Cenpx – Centromere protein X, Mus musculus

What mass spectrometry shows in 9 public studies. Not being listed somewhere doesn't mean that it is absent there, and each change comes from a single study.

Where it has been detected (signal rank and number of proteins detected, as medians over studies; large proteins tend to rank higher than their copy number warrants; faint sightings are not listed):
• bone marrow monocytes — #2400 of 4100 (1 study)
• CD4+ T cells — #4100 of 6100 (1 study)
• embryo head — #5000 of 7400 (1 study)

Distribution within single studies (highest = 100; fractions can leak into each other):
• fractions of neural stem cells: nucleus 100, cytosol 34, whole 22

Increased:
• mouse embryonic stem cells (E14TG2a) differentiated towards epiblast-like cells; 48 h of epiblast-like cell induction vs untreated: 1.6x (n=4)

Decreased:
• splenic follicular B cells from mice, sorted and activated in culture with anti-IgM and IL-4 for 24 h; Myc knockout vs control: 1.7x (n=3)
• mouse EPP2 pancreatic cancer cells with doxycycline-induced Cas9; Ctu1 knockout vs control, both with 50 nM rapamycin: 2x (n=5)
• mouse EPP2 pancreatic cancer cells with doxycycline-induced Cas9; Elp3 knockout vs control, both with 50 nM rapamycin: 4.9x (n=5)
• mouse EPP2 pancreatic cancer cells with doxycycline-induced Cas9; 50 nM rapamycin (40 h) vs DMSO in Elp3 knockout cells: 3.5x (n=5)
• cultured primary mouse mast cells; IL-4 vs untreated: 1.6x (n=4)
• cultured primary mouse mast cells; IgE and IL-4 vs untreated: 2.1x (n=4)
• cultured primary mouse mast cells; IgE and IL-33 vs untreated: 1.6x (n=4)
• cultured primary mouse mast cells; IL-4 and IL-33 vs untreated: 2.3x (n=4)
• cultured primary mouse mast cells; IgE, IL-4 and IL-33 vs untreated: 4.9x (n=4)
• spleen of C57BL/6J mice; 4 weeks vs 1 week of age: 1.5x (n=10)

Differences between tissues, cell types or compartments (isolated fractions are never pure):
• mouse neural stem cells; nucleus vs whole cell input: 4.4x higher (n=4)
• mouse neural stem cells; nucleus vs cytosol: 2.7x higher (n=4)